SCO2380 (Beta-lactamase-related domain-containing protein) in Streptomyces coelicolor

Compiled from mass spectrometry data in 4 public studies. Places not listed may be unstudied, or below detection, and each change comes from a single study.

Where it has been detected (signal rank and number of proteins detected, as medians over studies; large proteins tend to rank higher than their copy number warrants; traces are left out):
- cultured cells — #1200 of 1900 (3 studies, 600 to 1300)

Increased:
- Streptomyces coelicolor colonies grown on SFM agar | strain 2H1I vs wild type | 2.4-fold (n=3)
- Streptomyces coelicolor colonies grown on SFM agar | strain 9H1A vs wild type | 1.7-fold (n=3)